# mccB, Cystathionine gamma-lyase, Bacillus subtilis

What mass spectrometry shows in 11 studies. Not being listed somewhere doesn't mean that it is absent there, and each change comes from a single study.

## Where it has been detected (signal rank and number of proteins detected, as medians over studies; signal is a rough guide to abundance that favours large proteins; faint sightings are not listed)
pellicle biofilm: no. 220 of 2500 (1 study)
spores: no. 720 of 1800 (1 study)
cultured cells: no. 850 of 1700 (6 studies, 140 to 1400)
spores and germinating cells: no. 890 of 1500 (1 study)

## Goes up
subtilin-induced IsaA production (2 h) vs non-induced — crude membrane fraction of Bacillus subtilis 168 carrying pRAG3::isaA grown in LB medium — quantified only in IsaA induced (n=3)
1 mM diamide for 1 h vs untreated control — cytosolic proteins of Bacillus subtilis 168 trp+ grown in Belitsky minimal medium — 16× (n=3)
ymcA deletion vs wild type, late exponential phase — Bacillus subtilis 168 cells grown in LB — 2.5× (n=4)
ymcA deletion vs (p)ppGpp0 parent, late exponential phase — Bacillus subtilis 168 cells grown in LB — 2.6× (n=4)
20 h vs 8 h of biofilm growth — pellicle biofilm of Bacillus subtilis NCIB 3610 — 1.6× (n=3)